GLYMA_04G099900 – 14-3-3 domain-containing protein in Glycine max

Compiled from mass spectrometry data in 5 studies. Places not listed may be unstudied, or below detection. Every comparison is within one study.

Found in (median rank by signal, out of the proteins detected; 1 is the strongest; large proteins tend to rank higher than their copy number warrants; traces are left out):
leaf  no. 210 of 1900 (3 studies, 150 to 270)
seed  no. 440 of 3500 (1 study)
miso (microbial community with Glycine max)  no. 350 of 1200 (1 study)
leaf (Glycine max with Tetranychus urticae)  no. 340 of 840 (1 study)
tempeh (microbial community with Glycine max)  no. 580 of 1100 (1 study)